tag-325, WW domain-containing protein tag-325, Caenorhabditis elegans

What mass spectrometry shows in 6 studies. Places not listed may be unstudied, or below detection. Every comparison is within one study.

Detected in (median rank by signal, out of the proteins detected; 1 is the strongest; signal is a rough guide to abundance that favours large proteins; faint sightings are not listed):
- young adult [no. 3600 of 5400 (1 study)]
- whole organism [no. 3400 of 5100 (2 studies, 3400 to 3500)]

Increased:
- UV-B (60 mJ/cm2, 6 h) vs mock treatment [whole L1 larvae of Caenorhabditis elegans (wild type N2)]: 1.7-fold (n=5)
- UV-B (60 mJ/cm2, 6 h) vs mock treatment [whole L1 larvae of Caenorhabditis elegans lin-52(n771) mutants]: 2.2-fold (n=5)
- day 6 vs day 0, wild type [insoluble protein aggregates from Caenorhabditis elegans]: 2-fold (n=3)
- ufd-3 mutant vs wild type [whole Caenorhabditis elegans worms]: 1.9-fold (n=3)
- cisplatin (300 ug/ml, 6 h) vs untreated, in sek-1 mutants [1-day-old adult Caenorhabditis elegans sek-1 mutant worms]: 1.4-fold (n=4)